# LOC100806355 (Uncharacterized protein), Glycine max

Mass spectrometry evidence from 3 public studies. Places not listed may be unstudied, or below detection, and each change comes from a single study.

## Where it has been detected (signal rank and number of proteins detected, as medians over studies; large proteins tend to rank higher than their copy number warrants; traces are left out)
- radicle  rank 900 of 3100 (1 study)
- leaf  rank 3300 of 7200 (1 study)

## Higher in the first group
- roots including hypocotyl of 4-day-old soybean seedlings, cultivar Enrei | flooding (2 days) vs non-flooded, in wild type | 2x (n=3)